## Arabidopsis thaliana Photosystem I reaction center subunit II-1, chloroplastic (psaD1) [Q9S7H1]

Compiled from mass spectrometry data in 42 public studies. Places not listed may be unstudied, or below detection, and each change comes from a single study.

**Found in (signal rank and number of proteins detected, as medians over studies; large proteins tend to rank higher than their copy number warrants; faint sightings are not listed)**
shoot [#28 of 4400 (3 studies, 12 to 28)]
seedling [#33 of 3800 (13 studies, middle half 15 to 320)]
rosette [#38 of 3800 (3 studies, 36 to 510)]
seedling (Arabidopsis thaliana with Actinacidiphila cocklensis) [#47 of 2400 (1 study)]
seedling (Arabidopsis thaliana with Actinacidiphila bryophytorum) [#49 of 2400 (1 study)]
leaf [#62 of 3000 (7 studies, 11 to 670)]
leaf epidermis (Arabidopsis thaliana with Fusarium graminearum) [#88 of 3600 (1 study)]
leaf epidermis [#90 of 3700 (1 study)]
whole plant [#430 of 4800 (4 studies, 40 to 2000)]
seed [#1300 of 4600 (2 studies, 810 to 1800)]

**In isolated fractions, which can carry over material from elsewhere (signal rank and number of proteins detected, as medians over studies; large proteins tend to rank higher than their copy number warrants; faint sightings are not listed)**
thylakoid, stroma lamellae [#4 of 410 (1 study)]
leaf, chloroplasts [#11 of 1400 (1 study)]
shoot, thylakoids [#16 of 2600 (1 study)]
leaf, thylakoid membranes [#16 of 1100 (2 studies, 8 to 24)]
thylakoid, grana [#10 of 240 (1 study)]
leaf, membranes [#65 of 2600 (1 study)]
leaf, endogenous peptides [#25 of 210 (1 study)]
leaf, lipid droplets [#31 of 140 (1 study)]
root, plasma membrane [#260 of 4800 (1 study)]
seed, monosomes [#1700 of 6300 (1 study)]

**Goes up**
seeds of Arabidopsis thaliana Col-0 | 48 h vs 26 h after imbibition | 2.8× (n=3)
seeds of Arabidopsis thaliana Col-0 | 72 h vs 48 h after imbibition | 15× (n=3)
whole seedlings of Arabidopsis thaliana Col-0 grown 3 days in the dark | 8 h white light vs 0 h (etiolated) | 2.4× (n=3)
whole seedlings of Arabidopsis thaliana Col-0 grown 3 days in the dark | 12 h white light vs 0 h (etiolated) | 2.8× (n=3)
whole seedlings of Arabidopsis thaliana Col-0 grown 3 days in the dark | 24 h white light vs 0 h (etiolated) | 11× (n=3)
whole seedlings of Arabidopsis thaliana Col-0 grown 3 days in the dark | 48 h white light vs 0 h (etiolated) | 27× (n=3); this study has 2 more such comparisons

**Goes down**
leaves of 28-day-old Arabidopsis thaliana plants | pNHP1 line vs wild type | 1.5× (n=3)
rosette leaves of 7-week-old Arabidopsis thaliana Col-0 plants grown in short days | gnat7 knockout vs wild type | 1.5× (n=4)
seeds of Arabidopsis thaliana accession Cvi-0 | imbibed (48 h) vs after-ripened seeds, monosomal fraction | 14× (n=3)
seedlings of Arabidopsis thaliana Col-0 | 150 mM NaCl for 2 days vs untreated, in Col-0 | 2.7× (n=3)
whole Arabidopsis thaliana plants | var1-1 mutant vs wild type, under cold stress at 12 °C | 91× (n=3)
Arabidopsis thaliana Col-0 plants | carbon starvation vs control with carbon | 1.9× (n=4)
Arabidopsis thaliana Col-0 plants | nitrogen starvation vs control with nitrogen | 2× (n=4)
Arabidopsis thaliana plants | carbon starvation vs control with carbon, in atg5 knockout | 3.6× (n=4)
Arabidopsis thaliana plants | nitrogen starvation vs control with nitrogen, in atg5 knockout | 1.8× (n=4); this study has 3 more such comparisons